**LPG 20:1**

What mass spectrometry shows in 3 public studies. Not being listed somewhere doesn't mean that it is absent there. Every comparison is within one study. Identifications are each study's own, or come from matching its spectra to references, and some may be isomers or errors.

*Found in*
• stool (Homo sapiens)  1 study
• cerebral cortex (Mus musculus)  1 study
• Neuro2A cells (Mus musculus)  1 study

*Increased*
• cerebral cortex of male C57BL/6J mice; aged (112 weeks) vs young (8 weeks): 2.5× (n=5)